# TTC1 (Tetratricopeptide repeat protein 1) in Homo sapiens (entries 1 to 289 of 867)

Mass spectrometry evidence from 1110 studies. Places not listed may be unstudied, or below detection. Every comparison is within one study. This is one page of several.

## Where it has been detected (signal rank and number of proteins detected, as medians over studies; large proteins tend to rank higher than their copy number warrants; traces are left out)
- Burkitt lymphoma tumor; rank 220 of 4900 (1 study)
- SNU-423 cells; rank 360 of 6600 (1 study)
- motor cortex; rank 280 of 3000 (1 study)
- VL-17A cells; rank 450 of 6100 (1 study)
- 1321N1 cells; rank 690 of 11000 (1 study)
- H1299 cells; rank 630 of 7300 (3 studies, 510 to 1100)
- hESC-derived organoids; rank 670 of 7200 (1 study)
- mammary xenograft tumor (Homo sapiens with Mus musculus); rank 740 of 8100 (1 study)
- OCI-Ly1 cells; rank 760 of 7900 (1 study)
- QBI-293 cells; rank 750 of 7000 (1 study)
- NLF cells; rank 550 of 3600 (1 study)
- KBM-7 cells; rank 800 of 7500 (1 study)
- OVCAR-3 cells; rank 800 of 7300 (3 studies, 770 to 1300)
- 293T cells (Homo sapiens with Severe acute respiratory syndrome coronavirus 2); rank 830 of 7600 (1 study)
- renal proximal tubular epithelial cells; rank 880 of 7500 (1 study)
- EGI-1 cells; rank 790 of 5800 (1 study)
- Hep3B2.1-7 cells; rank 840 of 6600 (1 study)
- pancreatic cancer cell lines; rank 620 of 3500 (1 study)
- renal proximal tubular epithelial cells (Homo sapiens with BK polyomavirus); rank 910 of 7500 (1 study)
- cultured breast cell line; rank 880 of 6900 (1 study)
- SK-MEL-2 cells; rank 860 of 6600 (1 study)
- MV4-11 cells; rank 870 of 6300 (6 studies, 750 to 1200)
- JJN-3 cells; rank 1000 of 8400 (1 study)
- BLM cells; rank 970 of 7700 (1 study)
- U1 cells (Homo sapiens with Human immunodeficiency virus 1); rank 890 of 6400 (1 study)
- urothelial cells; rank 960 of 7500 (1 study)
- Mast97 cells; rank 1000 of 8700 (1 study)
- urothelial cells (Homo sapiens with BK polyomavirus); rank 970 of 7500 (1 study)
- SNU-C5 cells (Homo sapiens with Escherichia coli); rank 1100 of 9100 (1 study)
- RC-K8 cells; rank 1000 of 7800 (1 study)
- K029A cells; rank 940 of 6600 (1 study)
- CaOV3 cells; rank 830 of 5000 (1 study)
- Ewing sarcoma cells; rank 1000 of 7300 (1 study)
- Flp-In 293 cells; rank 1000 of 7700 (1 study)
- NCI-H929 cells; rank 1100 of 8500 (1 study)
- DAOY cells; rank 920 of 5900 (2 studies, 760 to 1100)
- SK-N-SH cells (Homo sapiens with Severe acute respiratory syndrome coronavirus 2); rank 820 of 4600 (1 study)
- KMS-34 cells; rank 820 of 4700 (1 study)
- AC16 cells (Homo sapiens with Severe acute respiratory syndrome coronavirus 2); rank 800 of 4400 (1 study)
- SCaBER cells; rank 890 of 5400 (1 study)
- JSQ-3 cells; rank 710 of 3300 (1 study)
- HL-60 cells; rank 920 of 5400 (5 studies, 590 to 1700)
- LPS141 cells; rank 1000 of 6600 (1 study)
- K562 cells; rank 980 of 6000 (22 studies, middle half 870 to 1300)
- BEAS-2B cells; rank 920 of 5100 (2 studies, 710 to 1100)
- MAST109 cells; rank 1200 of 8700 (1 study)
- RPMI-8226 cells; rank 1000 of 6200 (2 studies, 490 to 1500)
- GSC456 glioblastoma stem cells; rank 1100 of 7000 (1 study)
- luminal progenitor cells; rank 990 of 5800 (1 study)
- SNU-C5 cells; rank 1200 of 8000 (1 study)
- Huh7 cells (Homo sapiens with Severe acute respiratory syndrome coronavirus 2); rank 1000 of 5900 (2 studies, 540 to 1500)
- CA1 region of hippocampus; rank 950 of 5300 (1 study)
- HMEC-1 cells; rank 760 of 3300 (1 study)
- SIG-M5 cells; rank 1000 of 5800 (1 study)
- AGS cells; rank 960 of 5300 (3 studies, 830 to 1700)
- pancreatic cancer cells; rank 1100 of 7000 (2 studies, 990 to 1300)
- pericytes (Homo sapiens with Human immunodeficiency virus 1 with Severe acute respiratory syndrome coronavirus 2); rank 1100 of 6500 (1 study)
- KCNR cells; rank 1300 of 8700 (1 study)
- SCC61 cells; rank 790 of 3300 (1 study)
- HCT-15 cells; rank 1100 of 5900 (2 studies, 310 to 1800)
- Panc-1 cells; rank 1100 of 5900 (7 studies, 830 to 1700)
- LP-1 cells; rank 1200 of 8100 (1 study)
- HaCaT cells (Homo sapiens with Human alphaherpesvirus 1); rank 1100 of 5800 (1 study)
- A431 cells; rank 1100 of 6200 (4 studies, 940 to 1400)
- hTERT RPE-1 cells; rank 1200 of 7100 (3 studies, 1000 to 1600)
- LM2 cells; rank 1200 of 7400 (1 study)
- OPM-2 cells; rank 1300 of 8100 (1 study)
- PLB-985 cells; rank 1100 of 5900 (1 study)
- PC-3 cells; rank 1100 of 5800 (10 studies, middle half 1000 to 1200)
- HK-2 cells (Homo sapiens with Severe acute respiratory syndrome coronavirus 2); rank 940 of 4300 (1 study)
- BeWo b30 cells; rank 910 of 4000 (1 study)
- Jurkat cells; rank 1100 of 5600 (19 studies, middle half 820 to 1200)
- SK-MEL-147 cells; rank 1300 of 8000 (1 study)
- substantia nigra; rank 1000 of 5000 (2 studies, 790 to 1300)
- U-87 MG cells; rank 1200 of 7400 (3 studies, 1200 to 1500)
- neural stem cells; rank 1300 of 8400 (2 studies)
- MIA PaCa-2 cells; rank 1100 of 5200 (11 studies, middle half 940 to 1300)
- A431/CCKBR cells; rank 870 of 3500 (1 study)
- NIH:OVCAR-3 cells; rank 1000 of 4900 (1 study)
- LS180 cells; rank 1500 of 11000 (1 study)
- MOLM-13 cells; rank 1300 of 7600 (2 studies, 1100 to 1500)
- SK-MEL-28 cells; rank 1200 of 7000 (2 studies, 630 to 1900)
- KARPAS-45 cells; rank 870 of 3400 (1 study)
- HMy2.C1R cells; rank 1300 of 7700 (1 study)
- Kasumi-1 cells; rank 1000 of 4500 (3 studies, 830 to 1600)
- pericytes (Homo sapiens with Severe acute respiratory syndrome coronavirus 2); rank 1200 of 6500 (1 study)
- U937 cells; rank 1100 of 5400 (6 studies, 990 to 1400)
- MM.1S cells; rank 1100 of 5600 (8 studies, middle half 790 to 1500)
- AC16 cells; rank 1200 of 6500 (2 studies, 1100 to 1300)
- OCI cells; rank 820 of 2900 (1 study)
- TEX cells; rank 1300 of 6800 (1 study)
- AMO-1 cells; rank 960 of 3900 (2 studies, 550 to 1400)
- cardiac endothelial cells; rank 1400 of 8400 (1 study)
- HEK293T cells; rank 1100 of 5300 (46 studies, middle half 890 to 1500)
- DU145 cells; rank 1200 of 6200 (2 studies, 1200 to 1300)
- Caki-2 cells; rank 890 of 3300 (1 study)
- brain endothelial cells; rank 1400 of 8500 (1 study)
- T-REx-293 cells; rank 1300 of 7100 (2 studies, 1000 to 1600)
- P12-ICHIKAWA cells; rank 910 of 3300 (1 study)
- mesenchymal stem cells; rank 1200 of 6300 (3 studies, 900 to 1700)
- CD4+ T cells; rank 1400 of 7700 (3 studies, 1400 to 1800)
- SQ20B cells; rank 900 of 3200 (1 study)
- lymphoma cell lines; rank 1500 of 9100 (1 study)
- GP2d cells; rank 1300 of 6200 (1 study)
- pluripotent stem cells; rank 1200 of 5600 (1 study)
- SW480 cells; rank 1300 of 6900 (7 studies, 670 to 1800)
- kidney endothelial cells; rank 1500 of 8500 (1 study)
- OV81.2 cells; rank 1400 of 7200 (1 study)
- HBEC3-KT cells; rank 1100 of 4600 (1 study)
- A549 cells (Homo sapiens with Simian adenovirus Y25 with Severe acute respiratory syndrome coronavirus 2); rank 1300 of 6400 (1 study)
- 293T cells; rank 1200 of 5400 (2 studies, 850 to 1500)
- BT-549 cells; rank 1200 of 5900 (4 studies, 740 to 2200)
- HEK293A cells; rank 1100 of 4400 (1 study)
- umbilical vein endothelial cells; rank 1200 of 5400 (5 studies, 900 to 2500)
- KYSE-270 cells; rank 1500 of 8300 (1 study)
- lung endothelial cells; rank 1500 of 8500 (1 study)
- OVSAHO cells; rank 1200 of 5000 (1 study)
- Hs 766T cells; rank 860 of 2700 (1 study)
- T2 cells; rank 1100 of 4700 (1 study)
- induced pluripotent stem cells; rank 1400 of 7300 (17 studies, middle half 940 to 2300)
- endothelial colony forming cells; rank 1500 of 8300 (1 study)
- THP-1 cells; rank 1200 of 5000 (16 studies, middle half 1000 to 1600)
- urothelial tumor cells; rank 1000 of 3700 (1 study)
- low-grade serous ovarian carcinoma cell lines; rank 1200 of 5500 (1 study)
- CCRF-CEM cells; rank 1000 of 3600 (1 study)
- LUHMES cells; rank 1200 of 4700 (2 studies, 1100 to 1200)
- A375 cells; rank 1300 of 5900 (14 studies, middle half 990 to 1500)
- C1R cells; rank 800 of 2200 (1 study)
- liver endothelial cells; rank 1600 of 8400 (1 study)
- blood outgrowth endothelial cells; rank 1600 of 8300 (1 study)
- NT2 cells; rank 1300 of 6100 (2 studies, 1100 to 1500)
- WM239A cells; rank 1400 of 7200 (1 study)
- embryoid bodies; rank 1500 of 7200 (1 study)
- UT-7 cells; rank 1300 of 5900 (1 study)
- PNT1A cells; rank 1300 of 5300 (1 study)
- H441 cells; rank 1500 of 7700 (2 studies, 1200 to 1800)
- GAMG cells; rank 1500 of 7000 (2 studies, 1100 to 1800)
- HEL cells; rank 1300 of 5500 (1 study)
- HCC1937 cells; rank 1100 of 4100 (1 study)
- PEER cells; rank 1000 of 3400 (1 study)
- HEK293 cells; rank 1300 of 6000 (46 studies, middle half 1100 to 1600)
- lymphoblastoid cells; rank 1100 of 3600 (2 studies, 900 to 1200)
- SW620 cells; rank 1400 of 6700 (4 studies, 970 to 1800)
- glioblastoma cells; rank 1400 of 6400 (5 studies, 630 to 1700)
- Huh7 cells (Homo sapiens with SARS coronavirus); rank 1400 of 6500 (1 study)
- NCI-H1568 cells; rank 1500 of 7200 (1 study)
- NALM-6 cells; rank 1600 of 8100 (1 study)
- Mono-Mac-6 cells; rank 1400 of 6000 (1 study)
- T24 cells; rank 1200 of 4400 (4 studies, 1100 to 1900)
- iPSC-derived cardiomyocyte differentiation culture; rank 1200 of 4400 (1 study)
- Huh7 cells; rank 1500 of 7300 (10 studies, middle half 1300 to 1900)
- B-ALL cells; rank 760 of 1800 (1 study)
- frontal cortex; rank 1000 of 3300 (5 studies, 710 to 2500)
- iPSC-derived midbrain dopaminergic neurons; rank 1500 of 6800 (2 studies, 1200 to 1800)
- neural progenitor cells; rank 1500 of 7300 (3 studies, 1300 to 2300)
- ovarian clear cell carcinoma cells; rank 1400 of 6100 (1 study)
- HSB-2 cells; rank 1000 of 3300 (1 study)
- UM-UC-3 cells; rank 1200 of 4100 (2 studies, 1000 to 1300)
- Expi293F cells; rank 1100 of 3400 (1 study)
- kidney tubular epithelial cells; rank 1700 of 9200 (1 study)
- MM6 cells; rank 1400 of 5900 (1 study)
- RKO cells; rank 1400 of 5900 (7 studies, 920 to 3400)
- NCM460 cells; rank 660 of 1300 (1 study)
- HPB-ALL cells; rank 1000 of 3200 (1 study)
- foreskin fibroblasts; rank 1500 of 7200 (1 study)
- SUM159PT cells; rank 1400 of 5600 (5 studies, 610 to 2000)
- HEK293T cells (Homo sapiens with Human immunodeficiency virus 1); rank 520 of 800 (1 study)
- Patu-T cells; rank 960 of 2800 (1 study)
- THP-1 macrophages (Homo sapiens with Vaccinia virus); rank 1600 of 7200 (1 study)
- Calu-3 cells (Homo sapiens with Severe acute respiratory syndrome coronavirus 2); rank 1600 of 7400 (3 studies, 1600 to 2300)
- dorsolateral prefrontal cortex; rank 980 of 2800 (1 study)
- dental pulp stem cells; rank 1200 of 4400 (1 study)
- MEG-01 cells; rank 1600 of 7300 (2 studies, 1300 to 1900)
- double-positive cells; rank 1400 of 5800 (1 study)
- PSN1 cells; rank 1800 of 8900 (1 study)
- T-ALL cells; rank 1600 of 7500 (1 study)
- OCI-AML5 cells; rank 1400 of 5900 (1 study)
- ES-2 cells; rank 1300 of 4800 (1 study)
- HFFF2 cells; rank 1500 of 6700 (1 study)
- blood serum; rank 680 of 1300 (1 study)
- embryonic stem cells; rank 1600 of 7200 (5 studies, 1300 to 2000)
- kidney tubules; rank 1300 of 5000 (1 study)
- KURAMOCHI cells; rank 1300 of 5100 (1 study)
- A375R cells; rank 1400 of 5600 (1 study)
- HFFF2 cells (Homo sapiens with Human betaherpesvirus 5); rank 1600 of 6800 (1 study)
- HMC3 cells; rank 1700 of 8100 (2 studies, 1300 to 2100)
- NBL-S cells; rank 1200 of 3900 (1 study)
- A1847 cells; rank 1300 of 4400 (1 study)
- JHOC-5 cells; rank 1600 of 6900 (2 studies, 1200 to 2000)
- white matter; rank 1200 of 3600 (3 studies, 1100 to 1500)
- MCF10A cells; rank 1300 of 4500 (10 studies, middle half 1200 to 1600)
- A549 cells; rank 1500 of 6300 (27 studies, middle half 1200 to 1800)
- colon cancer cells; rank 1500 of 6100 (1 study)
- hippocampus; rank 1200 of 4100 (4 studies, 980 to 1400)
- Caki-1 cells; rank 1100 of 3400 (1 study)
- bronchial epithelial cells (Homo sapiens with Severe acute respiratory syndrome coronavirus 2); rank 1400 of 5400 (1 study)
- RERF-LC-KJ cells; rank 1100 of 3300 (1 study)
- PL-21 cells; rank 1500 of 5700 (1 study)
- SUIT-2.028 cells; rank 820 of 1700 (1 study)
- iPSC-derived neural cells; rank 1800 of 8300 (1 study)
- HaCaT cells; rank 1200 of 3900 (7 studies, 530 to 1700)
- bronchial epithelial cells; rank 1500 of 5500 (1 study)
- MRC-5 cells; rank 1400 of 4700 (2 studies, 1200 to 1500)
- HT-29 cells; rank 1700 of 7500 (5 studies, 850 to 1900)
- glioma stem cells; rank 1700 of 7000 (3 studies, 910 to 3000)
- neurons; rank 1500 of 5800 (1 study)
- OCI-AML2 cells; rank 1400 of 5200 (2 studies, 1400 to 1500)
- MOLT-16 cells; rank 1100 of 3400 (1 study)
- Huh7 cells (Homo sapiens with MERS coronavirus); rank 1600 of 6900 (1 study)
- trophoblast stem cells; rank 1400 of 5200 (2 studies, 1300 to 1600)
- meibomian gland carcinoma cells; rank 1200 of 3800 (1 study)
- SKM-1 cells; rank 1500 of 6000 (1 study)
- CD34+ hematopoietic stem/progenitor cells; rank 1700 of 7000 (1 study)
- OVCAR-8 cells; rank 1600 of 6000 (3 studies, 740 to 1700)
- neuroepithelial stem cells; rank 1100 of 3200 (1 study)
- A-498 cells; rank 1500 of 5300 (2 studies, 1400 to 1600)
- RCC4 cells; rank 1600 of 6300 (1 study)
- ECRF24 cells; rank 1200 of 3300 (1 study)
- CD4+CCR6+ T cells; rank 1400 of 5000 (1 study)
- MCF-7 cells; rank 1400 of 5000 (25 studies, middle half 1100 to 1700)
- pericytes; rank 1600 of 6500 (1 study)
- T47D cells; rank 1300 of 4300 (8 studies, middle half 1200 to 1500)
- colon goblet cells; rank 1700 of 6800 (1 study)
- MOLT-4 cells; rank 1500 of 5600 (2 studies, 1500 to 1600)
- NCI-H23 cells; rank 1500 of 5400 (2 studies)
- bronchial epithelial cells (Homo sapiens with Severe acute respiratory syndrome-related coronavirus); rank 1500 of 5400 (1 study)
- glioblastoma primary cells; rank 1200 of 3200 (1 study)
- RD cells; rank 1800 of 7700 (2 studies, 1300 to 2300)
- MRC-5 cells (Homo sapiens with Simian adenovirus Y25 with Severe acute respiratory syndrome coronavirus 2); rank 1600 of 5900 (1 study)
- prefrontal cortex; rank 1900 of 8500 (1 study)
- MDA-MB-468 cells; rank 1500 of 5600 (5 studies, 1300 to 2100)
- ARPE-19 cells; rank 1700 of 6600 (2 studies, 1400 to 1900)
- glioblastoma stem cells; rank 1200 of 3400 (1 study)
- ML-2 cells; rank 1600 of 5800 (1 study)
- fibroblasts (Homo sapiens with human cytomegalovirus); rank 1700 of 6600 (1 study)
- LX-2 cells; rank 1800 of 7300 (2 studies, 1600 to 1900)
- 143B cells; rank 1400 of 4500 (1 study)
- cholangiocytes; rank 1800 of 7500 (1 study)
- microglia; rank 1800 of 7200 (1 study)
- HAP1 cells; rank 1700 of 7000 (11 studies, middle half 1300 to 1900)
- aortic endothelial cells; rank 1600 of 6100 (2 studies, 1500 to 1800)
- JeKo-1 cells; rank 1600 of 5500 (1 study)
- naive pluripotent stem cells; rank 1400 of 4300 (1 study)
- RS4;11 cells; rank 1600 of 5800 (1 study)
- cancer cell lines; rank 1700 of 6900 (2 studies, 1600 to 1800)
- MEL202 R625G-DEG cells; rank 1900 of 7900 (1 study)
- dentate gyrus; rank 1500 of 4900 (1 study)
- leukemic stem/progenitor cells; rank 1900 of 7800 (1 study)
- DLD-1 cells; rank 1400 of 4200 (8 studies, middle half 1100 to 1600)
- MDA-MB-231 cells; rank 1400 of 4700 (35 studies, middle half 1100 to 1800)
- gastric cancer cell lines; rank 1800 of 7500 (1 study)
- bone marrow plasma cells; rank 1300 of 3900 (1 study)
- T cells; rank 1300 of 3700 (5 studies, 1100 to 2200)
- SK-BR-3 cells; rank 1600 of 5700 (2 studies, 670 to 2500)
- ACHN cells; rank 1200 of 3400 (1 study)
- SH-SY5Y cells; rank 1800 of 7100 (15 studies, middle half 1200 to 2200)
- EOL-1 cells; rank 1600 of 5900 (1 study)
- SW1463 cells; rank 2000 of 8600 (1 study)
- SD-1 cells; rank 1600 of 5700 (1 study)
- SUP-T1 cells; rank 1100 of 2700 (2 studies, 880 to 1300)
- EA.hy926 cells; rank 1900 of 7900 (2 studies, 1400 to 2300)
- choroid plexus organoids; rank 1700 of 6300 (1 study)
- stem cell-derived cerebral organoids; rank 1600 of 5600 (1 study)
- Ramos cells; rank 1400 of 4500 (5 studies, 500 to 1900)
- HEL92.1.7 cells; rank 1600 of 5800 (1 study)
- pancreatic stellate cells; rank 1400 of 4200 (1 study)
- medulla oblongata; rank 1200 of 2900 (1 study)
- LNCaP AI cells; rank 1800 of 6700 (1 study)
- HFFF-TERT fibroblasts (Homo sapiens with Human betaherpesvirus 5); rank 1800 of 7000 (2 studies, 800 to 2800)
- THP-1 cells (Homo sapiens with Semliki Forest virus); rank 1500 of 4900 (1 study)
- blood platelets; rank 1200 of 3200 (3 studies, 1100 to 1900)
- SK-HEP-1 cells; rank 1300 of 3600 (1 study)
- MD55A3 cells; rank 1900 of 7700 (1 study)
- HPAC cells; rank 1400 of 4300 (2 studies)
- limbal epithelial stem cells; rank 1400 of 4100 (1 study)
- UMRC-2 cells; rank 1100 of 2400 (1 study)
- MNT-1 cells; rank 1600 of 5800 (2 studies, 1400 to 1900)
- mobilized peripheral blood CD34+ cells; rank 2000 of 8300 (1 study)
- peripheral blood mononuclear cells; rank 1700 of 6300 (3 studies, 1200 to 1800)
- THP-1 macrophages; rank 1500 of 4800 (8 studies, middle half 1400 to 1600)
- colon organoids; rank 1900 of 7500 (1 study)
- iPSC-derived astrocytes (Homo sapiens with JC polyomavirus); rank 1900 of 7600 (1 study)
- WPMY-1 cells; rank 1200 of 3100 (1 study)
- HUVEC; rank 1700 of 6300 (6 studies, 1200 to 3800)
- cerebral cortex; rank 1600 of 5500 (5 studies, 1200 to 2100)
- A2780 cells; rank 1700 of 6100 (4 studies, 700 to 2200)
- stem cell-derived islets; rank 1500 of 4700 (1 study)
- ALL-SIL cells; rank 1300 of 3300 (1 study)
- NCI-H1975 cells; rank 1600 of 5500 (2 studies, 1300 to 1900)